# Gossypium hirsutum LOC107918904, Non-specific lipid-transfer protein

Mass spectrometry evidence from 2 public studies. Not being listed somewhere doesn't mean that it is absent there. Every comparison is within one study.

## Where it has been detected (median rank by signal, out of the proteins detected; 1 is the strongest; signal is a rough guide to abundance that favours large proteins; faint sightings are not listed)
• pollen, binucleate microspore stage	rank 86 of 4500 (1 study)
• pollen	rank 210 of 810 (1 study)
• mature pollen	rank 640 of 4400 (1 study)
• anther	rank 1700 of 3100 (1 study)